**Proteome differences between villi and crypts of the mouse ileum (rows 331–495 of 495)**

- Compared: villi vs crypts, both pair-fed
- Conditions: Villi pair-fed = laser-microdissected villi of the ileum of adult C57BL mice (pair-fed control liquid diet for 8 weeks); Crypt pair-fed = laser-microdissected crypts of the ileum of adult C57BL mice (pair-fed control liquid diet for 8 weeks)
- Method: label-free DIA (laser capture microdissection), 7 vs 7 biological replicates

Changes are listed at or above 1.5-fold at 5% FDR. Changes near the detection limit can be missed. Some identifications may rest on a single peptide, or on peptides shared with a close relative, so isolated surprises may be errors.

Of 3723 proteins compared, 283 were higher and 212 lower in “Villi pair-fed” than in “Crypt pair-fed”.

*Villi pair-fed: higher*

| Gene | Protein | Fold | Replicates agreeing |
| --- | --- | --- | --- |
| Acox1 | Peroxisomal acyl-coenzyme A oxidase 1 | 2.2x | 6/7 |
| Pex16 | Peroxisomal membrane protein PEX16 | 2.2x | 7/7 |
| Lama3 | Laminin subunit alpha-3 | 2.2x | 6/7 |
| Plpp2 | Phospholipid phosphatase 2 | 2.2x | 7/7 |
| Cds1 | Phosphatidate cytidylyltransferase 1 | 2.2x | 6/6 |
| B4galt4 | Beta-1,4-galactosyltransferase 4 | 2.2x | 6/6 |
| Cyp2j6 | Cytochrome P450 2J6 | 2.2x | 7/7 |
| Acad11 | Acyl-CoA dehydrogenase family member 11 | 2.2x | 7/7 |
| Stat1 | Signal transducer and activator of transcription 1 | 2.1x | 7/7 |
| Itpk1 | Inositol-tetrakisphosphate 1-kinase | 2.1x | 6/6 |
| Gimap5/Gimap3 | GTPase IMAP family member 5 | 2.1x | 7/7 |
| Mgat4a | Alpha-1,3-mannosyl-glycoprotein 4-beta-N-acetylglucosaminyltransferase A | 2.1x | 7/7 |
| Agpat1 | 1-acyl-sn-glycerol-3-phosphate acyltransferase alpha | 2.1x | 6/7 |
| Erlin1 | Erlin-1 | 2.1x | 7/7 |
| Epb41l3 | Band 4.1-like protein 3 | 2.1x | 7/7 |
| Abcb10 | ATP-binding cassette sub-family B member 10, mitochondrial | 2x | 7/7 |
| Ehd1 | EH domain-containing protein 1 | 2x | 7/7 |
| Snx9 | Sorting nexin-9 | 2x | 7/7 |
| Myo18a | Unconventional myosin-XVIIIa | 2x | 7/7 |
| Slc25a15 | Mitochondrial ornithine transporter 1 | 2x | 6/7 |
| Zzef1 | Zinc finger ZZ-type and EF-hand domain-containing protein 1 | 2x | 7/7 |
| Cyp4b1 | Cytochrome P450 4B1 | 2x | 7/7 |
| Ca4 | Carbonic anhydrase 4 | 2x | 7/7 |
| Slc4a4 | Electrogenic sodium bicarbonate cotransporter 1 | 2x | 7/7 |
| Spint1 | Kunitz-type protease inhibitor 1 | 2x | 6/6 |
| H2-T3 | H-2 class I histocompatibility antigen, TLA(B) alpha chain | 2x | 7/7 |
| Gfm1 | Elongation factor G, mitochondrial | 2x | 7/7 |
| Prdx5 | Peroxiredoxin-5, mitochondrial | 2x | 6/6 |
| H2-T23 | H-2 class I histocompatibility antigen, D-37 alpha chain | 2x | 7/7 |
| Hsd17b11 | Estradiol 17-beta-dehydrogenase 11 | 2x | 7/7 |
| Rbm27 | RNA-binding protein 27 | 2x | 6/6 |
| Sowahb | Ankyrin repeat domain-containing protein SOWAHB | 1.9x | 6/6 |
| Atp2b1 | Plasma membrane calcium-transporting ATPase 1 | 1.9x | 6/7 |
| Fcgrt | IgG receptor FcRn large subunit p51 | 1.9x | 7/7 |
| Sft2d2 | Vesicle transport protein SFT2B | 1.9x | 7/7 |
| Sepsecs | O-phosphoseryl-tRNA(Sec) selenium transferase | 1.9x | 7/7 |
| Slc4a1 | Band 3 anion transport protein | 1.9x | 7/7 |
| Pfkp | ATP-dependent 6-phosphofructokinase, platelet type | 1.9x | 7/7 |
| Ehhadh | Peroxisomal bifunctional enzyme | 1.9x | 6/7 |
| Xdh | Xanthine dehydrogenase/oxidase | 1.9x | 7/7 |
| Myo7b | Unconventional myosin-VIIb | 1.9x | 7/7 |
| Gstt1 | Glutathione S-transferase theta-1 | 1.9x | 7/7 |
| Nsdhl | Sterol-4-alpha-carboxylate 3-dehydrogenase, decarboxylating | 1.8x | 7/7 |
| Chmp3 | Charged multivesicular body protein 3 | 1.8x | 7/7 |
| Tapbp | Tapasin | 1.8x | 7/7 |
| Fam3c | Protein FAM3C | 1.8x | 7/7 |
| H2-K1 | H-2 class I histocompatibility antigen, K-B alpha chain | 1.8x | 6/6 |
| Gopc | Golgi-associated PDZ and coiled-coil motif-containing protein | 1.8x | 7/7 |
| Galnt1 | Polypeptide N-acetylgalactosaminyltransferase 1 | 1.8x | 7/7 |
| Dnm1 | Dynamin-1 | 1.8x | 6/6 |
| Slc26a2 | Sulfate transporter | 1.8x | 6/7 |
| Uroc1 | Urocanate hydratase | 1.8x | 7/7 |
| Kiaa0319l | Dyslexia-associated protein KIAA0319-like protein | 1.8x | 7/7 |
| Aldh1a1 | Aldehyde dehydrogenase 1A1 | 1.8x | 7/7 |
| Ptges | Prostaglandin E synthase | 1.8x | 6/6 |
| Casp1 | Caspase-1 | 1.8x | 7/7 |
| Epb41l4b | Band 4.1-like protein 4B | 1.8x | 6/6 |
| Sptlc2 | Serine palmitoyltransferase 2 | 1.8x | 6/6 |
| Fam234a | Protein FAM234A | 1.8x | 7/7 |
| Dhrs1 | Dehydrogenase/reductase SDR family member 1 | 1.8x | 7/7 |
| Adck5 | Uncharacterized aarF domain-containing protein kinase 5 | 1.8x | 7/7 |
| Plec | Plectin | 1.8x | 7/7 |
| Atp6v0a2 | V-type proton ATPase 116 kDa subunit a 2 | 1.8x | 7/7 |
| Itga3 | Integrin alpha-3 | 1.8x | 7/7 |
| Reg3b | Regenerating islet-derived protein 3-beta | 1.8x | 7/7 |
| Ifi35 | Interferon-induced 35 kDa protein homolog | 1.7x | 6/6 |
| Card19 | Caspase recruitment domain-containing protein 19 | 1.7x | 7/7 |
| Dera | Deoxyribose-phosphate aldolase | 1.7x | 7/7 |
| Acadvl | Very long-chain specific acyl-CoA dehydrogenase, mitochondrial | 1.7x | 7/7 |
| Slc25a10 | Mitochondrial dicarboxylate carrier | 1.7x | 7/7 |
| Gnai1 | Guanine nucleotide-binding protein G(i) subunit alpha-1 | 1.7x | 5/5 |
| Stom | Stomatin | 1.7x | 7/7 |
| Dnm3 | Dynamin-3 | 1.7x | 5/6 |
| Klc4 | Kinesin light chain 4 | 1.7x | 7/7 |
| Ube2l3 | Ubiquitin-conjugating enzyme E2 L3 | 1.7x | 7/7 |
| Csnk1a1 | Casein kinase I isoform alpha | 1.7x | 7/7 |
| Arhgap17 | Rho GTPase-activating protein 17 | 1.7x | 7/7 |
| Lamb3 | Laminin subunit beta-3 | 1.7x | 7/7 |
| Gclm | Glutamate--cysteine ligase regulatory subunit | 1.7x | 7/7 |
| Antxr2 | Anthrax toxin receptor 2 | 1.7x | 7/7 |
| Wfs1 | Wolframin | 1.7x | 7/7 |
| Ube2n | Ubiquitin-conjugating enzyme E2 N | 1.7x | 6/7 |
| H2-DMa | Class II histocompatibility antigen, M alpha chain | 1.7x | 7/7 |
| Stk25 | Serine/threonine-protein kinase 25 | 1.7x | 6/6 |
| Letm1 | Mitochondrial proton/calcium exchanger protein | 1.7x | 7/7 |
| Pkp3 | Plakophilin-3 | 1.7x | 7/7 |
| Duoxa2 | Dual oxidase maturation factor 2 | 1.7x | 7/7 |
| Malrd1 | MAM and LDL-receptor class A domain-containing protein 1 | 1.7x | 6/6 |
| Ifih1 | Interferon-induced helicase C domain-containing protein 1 | 1.6x | 7/7 |
| Cldn3 | Claudin-3 | 1.6x | 7/7 |
| Rnh1 | Ribonuclease inhibitor | 1.6x | 7/7 |
| Mlkl | Mixed lineage kinase domain-like protein | 1.6x | 6/6 |
| Trim12a | Tripartite motif-containing protein 12A | 1.6x | 6/7 |
| Capn1 | Calpain-1 catalytic subunit | 1.6x | 7/7 |
| Cxadr | Coxsackievirus and adenovirus receptor homolog | 1.6x | 7/7 |
| Pef1 | Peflin | 1.6x | 7/7 |
| Asah1 | Acid ceramidase | 1.6x | 7/7 |
| Tep1 | Telomerase protein component 1 | 1.6x | 7/7 |
| Ptprc | Receptor-type tyrosine-protein phosphatase C | 1.5x | 7/7 |
| Lrrc1 | Leucine-rich repeat-containing protein 1 | 1.5x | 7/7 |
| Gnai3 | Guanine nucleotide-binding protein G(i) subunit alpha-3 | 1.5x | 6/6 |
| Retreg3 | Reticulophagy regulator 3 | 1.5x | 7/7 |
| Sptlc1 | Serine palmitoyltransferase 1 | 1.5x | 6/6 |

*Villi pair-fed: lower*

| Symbol | Protein | Fold | Replicates agreeing |
| --- | --- | --- | --- |
| Nrf1 | Nuclear respiratory factor 1 | 1.8x | 5/5 |
| Rps18 | Small ribosomal subunit protein uS13 | 1.8x | 7/7 |
| Pwp2 | Periodic tryptophan protein 2 homolog | 1.8x | 5/5 |
| Supt16h | FACT complex subunit SPT16 | 1.8x | 6/7 |
| Polr2c | DNA-directed RNA polymerase II subunit RPB3 | 1.8x | 7/7 |
| Actl6a | Actin-like protein 6A | 1.8x | 6/6 |
| Smchd1 | Structural maintenance of chromosomes flexible hinge domain-containing protein 1 | 1.8x | 7/7 |
| Sin3a | Paired amphipathic helix protein Sin3a | 1.8x | 7/7 |
| Pelp1 | Proline-, glutamic acid- and leucine-rich protein 1 | 1.8x | 7/7 |
| Rps5 | Small ribosomal subunit protein uS7 | 1.8x | 7/7 |
| Smtn | Smoothelin | 1.8x | 7/7 |
| Sting1 | Stimulator of interferon genes protein | 1.8x | 6/6 |
| Engase | Cytosolic endo-beta-N-acetylglucosaminidase | 1.8x | 6/6 |
| Alg11 | GDP-Man:Man(3)GlcNAc(2)-PP-Dol alpha-1,2-mannosyltransferase | 1.8x | 7/7 |
| Smurf1 | E3 ubiquitin-protein ligase SMURF1 | 1.8x | 6/6 |
| Nvl | Nuclear valosin-containing protein-like | 1.8x | 4/4 |
| Hsph1 | Heat shock protein 105 kDa | 1.7x | 6/6 |
| Vim | Vimentin | 1.7x | 7/7 |
| Nhp2 | H/ACA ribonucleoprotein complex subunit 2 | 1.7x | 7/7 |
| Tmem109 | Voltage-gated monoatomic cation channel TMEM109 | 1.7x | 6/6 |
| Rnf20 | E3 ubiquitin-protein ligase BRE1A | 1.7x | 6/7 |
| Thy1 | Thy-1 membrane glycoprotein | 1.7x | 5/5 |
| Rps16 | Small ribosomal subunit protein uS9 | 1.7x | 6/6 |
| Nsun2 | RNA cytosine C(5)-methyltransferase NSUN2 | 1.7x | 7/7 |
| Eprs1 | Bifunctional glutamate/proline--tRNA ligase | 1.7x | 6/6 |
| Coq8a | Atypical kinase COQ8A, mitochondrial | 1.7x | 7/7 |
| Ncam1 | Neural cell adhesion molecule 1 | 1.7x | 6/7 |
| Xab2 | Pre-mRNA-splicing factor SYF1 | 1.7x | 7/7 |
| Ern2 | Serine/threonine-protein kinase/endoribonuclease IRE2 | 1.7x | 3/3 |
| Rps10 | Small ribosomal subunit protein eS10 | 1.7x | 7/7 |
| Myo1b | Unconventional myosin-Ib | 1.7x | 7/7 |
| Klf5 | Krueppel-like factor 5 | 1.7x | 5/5 |
| Larp7 | La-related protein 7 | 1.7x | 7/7 |
| Gphn | Gephyrin | 1.7x | 5/5 |
| Gng10 | Guanine nucleotide-binding protein G(I)/G(S)/G(O) subunit gamma-10 | 1.7x | 7/7 |
| Prmt1 | Protein arginine N-methyltransferase 1 | 1.6x | 6/6 |
| Wdr18 | WD repeat-containing protein 18 | 1.6x | 6/6 |
| Snrnp200 | U5 small nuclear ribonucleoprotein 200 kDa helicase | 1.6x | 6/6 |
| Thoc1 | THO complex subunit 1 | 1.6x | 7/7 |
| Ipo5 | Importin-5 | 1.6x | 7/7 |
| Tf | Serotransferrin | 1.6x | 6/7 |
| Prpf8 | Pre-mRNA-processing-splicing factor 8 | 1.6x | 7/7 |
| Cpd | Carboxypeptidase D | 1.6x | 7/7 |
| Hdac1 | Histone deacetylase 1 | 1.6x | 6/7 |
| Thoc2 | THO complex subunit 2 | 1.6x | 7/7 |
| Supt5h | Transcription elongation factor SPT5 | 1.6x | 6/7 |
| Oxa1l | Mitochondrial inner membrane protein OXA1L | 1.6x | 6/6 |
| Slc27a2 | Long-chain fatty acid transport protein 2 | 1.6x | 7/7 |
| Cpsf2 | Cleavage and polyadenylation specificity factor subunit 2 | 1.6x | 7/7 |
| Xpo5 | Exportin-5 | 1.6x | 7/7 |
| Dpf2 | Zinc finger protein ubi-d4 | 1.6x | 7/7 |
| Pcyox1 | Prenylcysteine oxidase 1 | 1.6x | 6/7 |
| Smc3 | Structural maintenance of chromosomes protein 3 | 1.6x | 7/7 |
| Nup85 | Nuclear pore complex protein Nup85 | 1.6x | 7/7 |
| Las1l | Ribosomal biogenesis protein LAS1L | 1.5x | 7/7 |
| Rps25 | Small ribosomal subunit protein eS25 | 1.5x | 7/7 |
| Mat2a | S-adenosylmethionine synthase isoform type-2 | 1.5x | 6/6 |
| Ppp2cb/Ppp2ca | Serine/threonine-protein phosphatase 2A catalytic subunit beta isoform | 1.5x | 7/7 |
| Ints1 | Integrator complex subunit 1 | 1.5x | 7/7 |
| U2af1 | Splicing factor U2AF 35 kDa subunit | 1.5x | 7/7 |
| Dcakd | Dephospho-CoA kinase domain-containing protein | 1.5x | 7/7 |
| Isyna1 | Inositol-3-phosphate synthase 1 | 1.5x | 6/6 |